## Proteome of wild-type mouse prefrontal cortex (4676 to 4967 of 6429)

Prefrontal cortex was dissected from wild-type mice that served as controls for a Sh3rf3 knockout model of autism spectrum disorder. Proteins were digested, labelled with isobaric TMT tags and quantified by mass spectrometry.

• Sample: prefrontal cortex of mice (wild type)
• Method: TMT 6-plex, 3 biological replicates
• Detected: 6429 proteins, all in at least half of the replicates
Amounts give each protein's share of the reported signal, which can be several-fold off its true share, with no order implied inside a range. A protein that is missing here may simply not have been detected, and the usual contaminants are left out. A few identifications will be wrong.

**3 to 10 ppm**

| Gene | Protein id | Description |
| --- | --- | --- |
| Acot2 | Q9QYR9 | Acyl-coenzyme A thioesterase 2, mitochondrial |
| Actbl2 | Q8BFZ3 | Beta-actin-like protein 2 |
| Actr8 | Q8R2S9 | Actin-related protein 8 |
| Acvr1b | Q61271 | Activin receptor type-1B |
| Adnp | Q9Z103 | Activity-dependent neuroprotector homeobox protein |
| Ahsa2 | Q8N9S3 | Activator of 90 kDa heat shock protein ATPase homolog 2 |
| Aldh1a2 | Q62148 | Retinal dehydrogenase 2 |
| Alg1 | Q921Q3 | Chitobiosyldiphosphodolichol beta-mannosyltransferase |
| Amdhd2 | Q8JZV7 | N-acetylglucosamine-6-phosphate deacetylase |
| Amz2 | Q400C8 | Archaemetzincin-2 |
| Anapc5 | Q8BTZ4 | Anaphase-promoting complex subunit 5 |
| Ankzf1 | Q80UU1 | tRNA endonuclease ANKZF1 |
| Arap2 | Q8BZ05 | Arf-GAP with Rho-GAP domain, ANK repeat and PH domain-containing protein 2 |
| Arhgap20 | Q6IFT4 | Rho GTPase-activating protein 20 |
| Arhgef1 | Q61210 | Rho guanine nucleotide exchange factor 1 |
| Arhgef10l | A2AWP8 | Rho guanine nucleotide exchange factor 10-like protein |
| Arl2 | Q9D0J4 | ADP-ribosylation factor-like protein 2 |
| Armcx2 | Q6A058 | Armadillo repeat-containing X-linked protein 2 |
| Asic2 | Q925H0 | Acid-sensing ion channel 2 |
| Atp8a2 | P98200 | Phospholipid-transporting ATPase IB |
| B3glct | Q8BHT6 | Beta-1,3-glucosyltransferase |
| B630019K06Rik | Q7TNS5 | RIKEN cDNA B630019K06 gene |
| Bace1 | P56818 | Beta-secretase 1 |
| Bgn | P28653 | Biglycan |
| Bicd1 | Q8BR07 | Protein bicaudal D homolog 1 |
| Bicd2 | Q921C5 | Protein bicaudal D homolog 2 |
| Bid | P70444 | BH3-interacting domain death agonist |
| Birc2 | Q62210 | Baculoviral IAP repeat-containing protein 2 |
| Bloc1s2 | Q9CWG9 | Biogenesis of lysosome-related organelles complex 1 subunit 2 |
| Brap | Q99MP8 | BRCA1-associated protein |
| Btf3 | Q64152 | Transcription factor BTF3 |
| Ca10 | P61215 | Carbonic anhydrase-related protein 10 |
| Cacna1i | E9Q7P2 | Voltage-dependent T-type calcium channel subunit alpha |
| Capn7 | Q9R1S8 | Calpain-7 |
| Cavin2 | Q63918 | Caveolae-associated protein 2 |
| Cd2bp2 | Q9CWK3 | CD2 antigen cytoplasmic tail-binding protein 2 |
| Cd9 | P40240 | CD9 antigen |
| Cdc34 | Q8CFI2 | Ubiquitin-conjugating enzyme E2 R1 |
| Cdh18 | E9Q9Q6 | Cadherin 18 |
| Cdh4 | P39038 | Cadherin-4 |
| Cdh5 | P55284 | Cadherin-5 |
| Cdk5r1 | P61809 | Cyclin-dependent kinase 5 activator 1 |
| Cdkn1b | P46414 | Cyclin-dependent kinase inhibitor 1B |
| Cemip2 | Q5FWI3 | Cell surface hyaluronidase |
| Chac2 | Q9CQG1 | Putative glutathione-specific gamma-glutamylcyclotransferase 2 |
| Chchd4 | Q8VEA4 | Mitochondrial intermembrane space import and assembly protein 40 |
| Chrm3 | Q9ERZ3 | Muscarinic acetylcholine receptor M3 |
| Clcn6 | O35454 | H(+)/Cl(-) exchange transporter 6 |
| Cmc1 | Q9CPZ8 | COX assembly mitochondrial protein homolog |
| Cnnm3 | Q32NY4 | Metal transporter CNNM3 |
| Cnot7 | Q60809 | CCR4-NOT transcription complex subunit 7 |
| Cntn3 | Q07409 | Contactin-3 |
| Cog4 | Q8R1U1 | Conserved oligomeric Golgi complex subunit 4 |
| Cog6 | Q8R3I3 | Conserved oligomeric Golgi complex subunit 6 |
| Col4a1 | P02463 | Collagen alpha-1(IV) chain |
| Commd1 | Q8K4M5 | COMM domain-containing protein 1 |
| Commd6 | Q3V4B5 | COMM domain-containing protein 6 |
| Coq10a | A0A1W2P7J1 | Coenzyme Q-binding protein COQ10 homolog B, mitochondrial |
| Coq3 | Q8BMS4 | Ubiquinone biosynthesis O-methyltransferase, mitochondrial |
| Cox15 | Q8BJ03 | Heme A synthase COX15 |
| Cpeb4 | Q7TN98 | Cytoplasmic polyadenylation element-binding protein 4 |
| Cpm | Q80V42 | Carboxypeptidase M |
| Cpne7 | Q0VE82 | Copine-7 |
| Cpsf1 | Q9EPU4 | Cleavage and polyadenylation specificity factor subunit 1 |
| Creb1/Atf1 | Q01147 | Cyclic AMP-responsive element-binding protein 1 |
| Cstf2t | Q8C7E9 | Cleavage stimulation factor subunit 2 tau variant |
| Ctbs | Q8R242 | Di-N-acetylchitobiase |
| Cyp2j9 | Q924D1 | unspecific monooxygenase |
| Dapk3 | O54784 | Death-associated protein kinase 3 |
| Dbh | Q64237 | Dopamine beta-hydroxylase |
| Dcun1d3 | Q8K0V2 | DCN1-like protein 3 |
| Dhps | Q3TXU5 | Deoxyhypusine synthase |
| Dhrs11 | Q3U0B3 | Dehydrogenase/reductase SDR family member 11 |
| Dido1 | Q8C9B9 | Death-inducer obliterator 1 |
| Dmac1 | Q9CQ00 | Distal membrane-arm assembly complex protein 1 |
| Dnajc9 | Q91WN1 | DnaJ homolog subfamily C member 9 |
| Dnal4 | Q9DCM4 | Dynein axonemal light chain 4 |
| Dner | Q8JZM4 | Delta and Notch-like epidermal growth factor-related receptor |
| Dr1 | Q91WV0 | Protein Dr1 |
| Dut | Q9CQ43 | Deoxyuridine 5'-triphosphate nucleotidohydrolase |
| Edem3 | Q2HXL6 | ER degradation-enhancing alpha-mannosidase-like protein 3 |
| Eepd1 | Q3TGW2 | Endonuclease/exonuclease/phosphatase family domain-containing protein 1 |
| Egln1 | Q91YE3 | Egl nine homolog 1 |
| Eif2d | Q61211 | Eukaryotic translation initiation factor 2D |
| Eif5a2 | Q8BGY2 | Eukaryotic translation initiation factor 5A-2 |
| Elp5 | Q99L85 | Elongator complex protein 5 |
| Emc10 | Q3TAS6 | ER membrane protein complex subunit 10 |
| Ergic2 | Q9CR89 | Endoplasmic reticulum-Golgi intermediate compartment protein 2 |
| Etnk1 | Q9D4V0 | Ethanolamine kinase 1 |
| F11r | O88792 | Junctional adhesion molecule A |
| F2 | P19221 | Prothrombin |
| Fads1 | Q920L1 | Acyl-CoA (8-3)-desaturase |
| Fam120b | Q6RI63 | Constitutive coactivator of peroxisome proliferator-activated receptor gamma |
| Fam151b | D3YUE4 | Protein FAM151B |
| Fam185a | Q7TPD2 | Protein FAM185A |
| Fam241b | Q9D882 | Protein FAM241B |
| Fam98a | Q3TJZ6 | Protein FAM98A |
| Fam98c | E9PYD1 | Family with sequence similarity 98, member C |
| Fat1 | A0A087WRT4 | FAT atypical cadherin 1 |
| Fbln5 | Q9WVH9 | Fibulin-5 |
| Fbxo44 | Q8BK26 | F-box only protein 44 |
| Fcho2 | Q3UQN2 | F-BAR domain only protein 2 |
| Fez1 | Q8K0X8 | Fasciculation and elongation protein zeta-1 |
| Fig4 | Q91WF7 | Polyphosphoinositide phosphatase |
| Fkbp1b | Q9Z2I2 | Peptidyl-prolyl cis-trans isomerase FKBP1B |
| Frmpd4 | A2AFR3 | FERM and PDZ domain-containing protein 4 |
| Gdpd5 | Q640M6 | Glycerophosphodiester phosphodiesterase domain-containing protein 5 |
| Gfra1 | P97785 | GDNF family receptor alpha-1 |
| Gga2 | Q6P5E6 | ADP-ribosylation factor-binding protein GGA2 |
| Glmn | Q8BZM1 | Glomulin |
| Golga7 | Q91W53 | Golgin subfamily A member 7 |
| Gpat4 | Q8K2C8 | Glycerol-3-phosphate acyltransferase 4 |
| Gpatch8 | A2A6A1 | G patch domain-containing protein 8 |
| Gpc6 | Q9R087 | Glypican-6 |
| Gpld1 | O70362 | Phosphatidylinositol-glycan-specific phospholipase D |
| Gpr162 | Q3UN16 | Probable G-protein coupled receptor 162 |
| Grik5 | Q61626 | Glutamate receptor ionotropic, kainate 5 |
| Grwd1 | Q810D6 | Glutamate-rich WD repeat-containing protein 1 |
| Gstt3 | Q99L20 | Glutathione S-transferase theta-3 |
| Gtf3c3 | Q3TMP1 | General transcription factor IIIC, polypeptide 3 |
| Hap1 | O35668 | Huntingtin-associated protein 1 |
| Hlcs | Q920N2 | Biotin--protein ligase |
| Hrg | Q9ESB3 | Histidine-rich glycoprotein |
| Hycc1 | Q6P9N1 | Hyccin |
| Ift81 | O35594 | Intraflagellar transport protein 81 homolog |
| Igkc | P01837 | Immunoglobulin kappa constant |
| Inpp5k | Q8C5L6 | Inositol polyphosphate 5-phosphatase K |
| Inppl1 | Q6P549 | Phosphatidylinositol 3,4,5-trisphosphate 5-phosphatase 2 |
| Ipo13 | Q8K0C1 | Importin-13 |
| Irf3 | P70671 | Interferon regulatory factor 3 |
| Itih5 | Q8BJD1 | Inter-alpha-trypsin inhibitor heavy chain H5 |
| Kcnc1 | P15388 | Voltage-gated potassium channel KCNC1 |
| Kcnc3 | Q63959 | Voltage-gated potassium channel KCNC3 |
| Kcnd3 | Q9Z0V1 | A-type voltage-gated potassium channel KCND3 |
| Kcnh1 | Q60603 | Voltage-gated delayed rectifier potassium channel KCNH1 |
| Kcnip3 | Q9QXT8 | Calsenilin |
| Kcnn2 | P58390 | Small conductance calcium-activated potassium channel protein 2 |
| Kif13b | A0A286YCV9 | Kinesin family member 13B |
| Klhl6 | Q6V595 | Kelch-like protein 6 |
| Kptn | Q8VCX6 | KICSTOR complex protein kaptin |
| Lbh | Q9CX60 | Protein LBH |
| Ldhd | Q7TNG8 | Probable D-lactate dehydrogenase, mitochondrial |
| Lrch2 | Q3UMG5 | Leucine-rich repeat and calponin homology domain-containing protein 2 |
| Luzp2 | Q8BGY3 | Leucine zipper protein 2 |
| Lzic | Q8K3C3 | Protein LZIC |
| Map3k4 | O08648 | Mitogen-activated protein kinase kinase kinase 4 |
| Map4k2 | Q61161 | Mitogen-activated protein kinase kinase kinase kinase 2 |
| Mavs | Q8VCF0 | Mitochondrial antiviral-signaling protein |
| Mcrip1 | Q3UGS4 | Mapk-regulated corepressor-interacting protein 1 |
| Megf8 | P60882 | Multiple epidermal growth factor-like domains protein 8 |
| Memo1 | Q91VH6 | Protein MEMO1 |
| Mfap1a/Mfap1b | C0HKD8 | Microfibrillar-associated protein 1A |
| Mfsd6 | Q8CBH5 | Major facilitator superfamily domain-containing protein 6 |
| Miga2 | Q8BK03 | Mitoguardin 2 |
| Mmaa | Q8C7H1 | Methylmalonic aciduria type A homolog, mitochondrial |
| Morn4 | Q6PGF2 | MORN repeat-containing protein 4 |
| Mrpl13 | Q9D1P0 | Large ribosomal subunit protein uL13m |
| Mrpl14 | Q9D1I6 | Large ribosomal subunit protein uL14m |
| Mrps24 | Q9CQV5 | Small ribosomal subunit protein uS3m |
| Mrps28 | Q9CY16 | Small ribosomal subunit protein bS1m |
| Msl1 | Q6PDM1 | Male-specific lethal 1 homolog |
| Mtr | A6H5Y3 | Methionine synthase |
| Mvp | Q9EQK5 | Major vault protein |
| Mycbp | Q9EQS3 | c-Myc-binding protein |
| Myl9 | Q9CQ19 | Myosin regulatory light polypeptide 9 |
| Naprt | Q8CC86 | Nicotinate phosphoribosyltransferase |
| Nat10 | Q8K224 | RNA cytidine acetyltransferase |
| Nat14 | Q8BVG8 | Probable N-acetyltransferase 14 |
| Nes | Q6P5H2 | Nestin |
| Nfia | Q02780 | Nuclear factor 1 A-type |
| Ngly1 | Q9JI78 | Peptide-N(4)-(N-acetyl-beta-glucosaminyl)asparagine amidase |
| Npepl1 | Q6NSR8 | Probable aminopeptidase NPEPL1 |
| Nrip2 | Q9JHR9 | Nuclear receptor-interacting protein 2 |
| Nt5c1a | A3KFX0 | Cytosolic 5'-nucleotidase 1A |
| Nudt4 | Q8R2U6 | Diphosphoinositol polyphosphate phosphohydrolase 2 |
| Nup43 | P59235 | Nucleoporin Nup43 |
| Nup50 | Q9JIH2 | Nuclear pore complex protein Nup50 |
| Nup58 | Q8R332 | Nucleoporin p58/p45 |
| Osgep | Q8BWU5 | tRNA N6-adenosine threonylcarbamoyltransferase |
| Pak1ip1 | Q9DCE5 | p21-activated protein kinase-interacting protein 1 |
| Pck1 | Q9Z2V4 | Phosphoenolpyruvate carboxykinase, cytosolic [GTP] |
| Pdzd11 | Q9CZG9 | PDZ domain-containing protein 11 |
| Phip | Q8VDD9 | PH-interacting protein |
| Phldb1 | Q6PDH0 | Pleckstrin homology-like domain family B member 1 |
| Phlpp1 | Q8CHE4 | PH domain leucine-rich repeat-containing protein phosphatase 1 |
| Pianp | Q6P1B3 | PILR alpha-associated neural protein |
| Pik3ca | P42337 | Phosphatidylinositol 4,5-bisphosphate 3-kinase catalytic subunit alpha isoform |
| Pla2g15 | Q8VEB4 | Lysosomal phospholipase A and acyltransferase |
| Plcd3 | Q8K2J0 | 1-phosphatidylinositol 4,5-bisphosphate phosphodiesterase delta-3 |
| Plekha1 | Q8BUL6 | Pleckstrin homology domain-containing family A member 1 |
| Plpp4 | Q0VBU9 | Phospholipid phosphatase 4 |
| Pls1 | Q3V0K9 | Plastin-1 |
| Podxl2 | Q8CAE9 | Podocalyxin-like protein 2 |
| Pom121 | Q8K3Z9 | Nuclear envelope pore membrane protein POM 121 |
| Pou3f2/Pou3f1/Pou3f3/… | P31360 | POU domain, class 3, transcription factor 2 |
| Ppfia1 | B2RXQ2 | Ppfia1 protein |
| Ppil4 | Q9CXG3 | Peptidyl-prolyl cis-trans isomerase-like 4 |
| Ppp1r3g | Q9CW07 | Protein phosphatase 1 regulatory subunit 3G |
| Prkci | Q62074 | Protein kinase C iota type |
| Prom1 | O54990 | Prominin-1 |
| Psmg2 | Q9EST4 | Proteasome assembly chaperone 2 |
| Ptprk | P35822 | Receptor-type tyrosine-protein phosphatase kappa |
| Q3UE31 | Q3UE31 | Uncharacterized protein KIAA0930 homolog |
| Q8K207 | Q8K207 | Uncharacterized protein C1orf21 homolog |
| Q9D9H8 | Q9D9H8 | Mitochondrial protein C2orf69 homolog |
| Qrich1 | Q3UA37 | Transcriptional regulator QRICH1 |
| Rabl3 | Q9D4V7 | Rab-like protein 3 |
| Rad21 | Q61550 | Double-strand-break repair protein rad21 homolog |
| Rad50 | P70388 | DNA repair protein RAD50 |
| Ralgps1 | A2AR50 | Ras-specific guanine nucleotide-releasing factor RalGPS1 |
| Rasgef1a | A6H650 | RasGEF domain family, member 1A |
| Rassf2 | Q8BMS9 | Ras association domain-containing protein 2 |
| Rbbp5 | Q8BX09 | Retinoblastoma-binding protein 5 |
| Rbck1 | Q9WUB0 | RanBP-type and C3HC4-type zinc finger-containing protein 1 |
| Rbms1/Rbms3 | Q91W59 | RNA-binding motif, single-stranded-interacting protein 1 |
| Rnf141 | Q99MB7 | RING finger protein 141 |
| Rnf34 | Q99KR6 | E3 ubiquitin-protein ligase RNF34 |
| Rnf7 | Q9WTZ1 | RING-box protein 2 |
| Rps27l | Q6ZWY3 | Small ribosomal subunit protein eS27-like |
| Rps6ka3 | P18654 | Ribosomal protein S6 kinase alpha-3 |
| Rundc3b | Q6PDC0 | RUN domain-containing protein 3B |
| Samd4b | Q80XS6 | Protein Smaug homolog 2 |
| Saraf | Q8R3Q0 | Store-operated calcium entry-associated regulatory factor |
| Sbf2 | E9PXF8 | Myotubularin-related protein 13 |
| Scrib | Q80U72 | Protein scribble homolog |
| Sec11a | Q9R0P6 | Signal peptidase complex catalytic subunit SEC11A |
| Sec11c | Q9D8V7 | Signal peptidase complex catalytic subunit SEC11C |
| Selenom | Q8VHC3 | Selenoprotein M |
| Senp7 | Q8BUH8 | Sentrin-specific protease 7 |
| Serpinb8 | O08800 | Serpin B8 |
| Serping1 | P97290 | Plasma protease C1 inhibitor |
| Sgsm3 | Q8VCZ6 | Small G protein signaling modulator 3 |
| Sh2d3c | Q9QZS8 | SH2 domain-containing protein 3C |
| Sharpin | Q91WA6 | Sharpin |
| Sirt3 | Q8R104 | NAD-dependent protein deacetylase sirtuin-3 |
| Slc12a9 | Q99MR3 | Solute carrier family 12 member 9 |
| Slc14a1 | Q8VHL0 | Urea transporter 1 |
| Slc15a2 | Q9ES07 | Solute carrier family 15 member 2 |
| Slc24a4 | Q8CGQ8 | Sodium/potassium/calcium exchanger 4 |
| Slc7a2 | P18581 | Cationic amino acid transporter 2 |
| Smarcal1 | Q8BJL0 | SWI/SNF-related matrix-associated actin-dependent regulator of chromatin subfamily A-like protein 1 |
| Smim26 | Q3V460 | Gene model 561, (NCBI) |
| Snrpf | P62307 | Small nuclear ribonucleoprotein F |
| Sod3 | O09164 | Extracellular superoxide dismutase [Cu-Zn] |
| Sowaha | Q8BLS7 | Ankyrin repeat domain-containing protein SOWAHA |
| Sowahb | Q8BZW2 | Ankyrin repeat domain-containing protein SOWAHB |
| Spats2l | Q91WJ7 | SPATS2-like protein |
| Sphk2 | Q9JIA7 | Sphingosine kinase 2 |
| Spry2 | Q9QXV8 | Protein sprouty homolog 2 |
| Steap3 | Q8CI59 | Metalloreductase STEAP3 |
| Stx17 | Q9D0I4 | Syntaxin-17 |
| Stx4 | P70452 | Syntaxin-4 |
| Sugp1 | Q8CH02 | SURP and G-patch domain-containing protein 1 |
| Sumo1 | P63166 | Small ubiquitin-related modifier 1 |
| Supt6h | Q62383 | Transcription elongation factor SPT6 |
| Syt13 | Q9EQT6 | Synaptotagmin-13 |
| Taf15 | Q8BQ46 | TAF15 RNA polymerase II, TATA box binding protein (TBP)-associated factor |
| Tbc1d22b | Q80VE5 | TBC1 domain family, member 22B |
| Tbc1d23 | Q8K0F1 | TBC1 domain family member 23 |
| Tdrd3 | Q91W18 | Tudor domain-containing protein 3 |
| Timm21 | Q8CCM6 | Mitochondrial import inner membrane translocase subunit Tim21 |
| Timp2 | P25785 | Metalloproteinase inhibitor 2 |
| Tle4/Tle1 | Q62441 | Transducin-like enhancer protein 4 |
| Tmem106b | Q80X71 | Transmembrane protein 106B |
| Tmem126a | Q9D8Y1 | Transmembrane protein 126A |
| Tmub1 | Q9JMG3 | Transmembrane and ubiquitin-like domain-containing protein 1 |
| Tnfaip8l3 | Q3TBL6 | Tumor necrosis factor alpha-induced protein 8-like protein 3 |
| Top3b | Q9Z321 | DNA topoisomerase 3-beta-1 |
| Trappc1 | Q5NCF2 | Trafficking protein particle complex subunit 1 |
| Trappc2 | Q9CQP2 | Trafficking protein particle complex subunit 2 |
| Trmt112 | Q9DCG9 | Multifunctional methyltransferase subunit TRM112-like protein |
| Trmu | Q9DAT5 | Mitochondrial tRNA-specific 2-thiouridylase 1 |
| Tsc22d3 | Q9Z2S7 | TSC22 domain family protein 3 |
| Tspan3 | Q9QY33 | Tetraspanin-3 |
| Ttc38 | A3KMP2 | Tetratricopeptide repeat protein 38 |
| Ttc5 | Q99LG4 | Tetratricopeptide repeat protein 5 |
| Ube2g2 | P60605 | Ubiquitin-conjugating enzyme E2 G2 |
| Ube3b | Q9ES34 | Ubiquitin-protein ligase E3B |
| Unc80 | Q8BLN6 | Protein unc-80 homolog |
| Uqcc2 | Q9CQY6 | Ubiquinol-cytochrome c reductase complex assembly factor 2 |
| Uqcc3 | Q8K2T4 | Ubiquinol-cytochrome-c reductase complex assembly factor 3 |
| Usp35 | M0QWN7 | Ubiquitin carboxyl-terminal hydrolase |
| Vstm2b | Q9JME9 | V-set and transmembrane domain-containing protein 2B |
| Wdr17 | E9Q271 | WD repeat domain 17 |
| Wdr18 | Q4VBE8 | WD repeat-containing protein 18 |
| Wdr33 | Q8K4P0 | pre-mRNA 3' end processing protein WDR33 |
| Wdr81 | Q5ND34 | WD repeat-containing protein 81 |
| Ythdf2 | Q91YT7 | YTH domain-containing family protein 2 |
| Zdhhc17 | Q80TN5 | Palmitoyltransferase ZDHHC17 |
| Zfr2 | E9Q5M4 | Zinc finger RNA binding protein 2 |
| Zfyve19 | Q9DAZ9 | Abscission/NoCut checkpoint regulator |
| Zmynd8 | A2A484 | Zinc finger, MYND-type containing 8 |